== PF3D7_1305000 MCL1 domain-containing protein, putative in Plasmodium falciparum [Q8IER6] ==

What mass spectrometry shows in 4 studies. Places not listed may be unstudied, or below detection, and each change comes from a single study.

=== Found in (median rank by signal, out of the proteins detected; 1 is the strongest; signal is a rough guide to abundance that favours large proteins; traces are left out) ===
cultured cells	no. 1600 of 3800 (2 studies, 1500 to 1700)
gametocytes	no. 1800 of 4300 (1 study)
cultured cells (Plasmodium falciparum with Homo sapiens)	no. 1500 of 2500 (1 study)
asexual blood stage (Plasmodium falciparum with Homo sapiens)	no. 2400 of 5900 (1 study)

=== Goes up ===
DPL deletion vs wild type, day 9, in Plasmodium falciparum IGP2 gametocytes in cultured human red blood cells: 1.6× (n=4)

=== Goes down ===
GID2 knockout vs wild type, in Plasmodium falciparum parasites in cultured human red blood cells, whole cell lysate: 1.5× (n=5)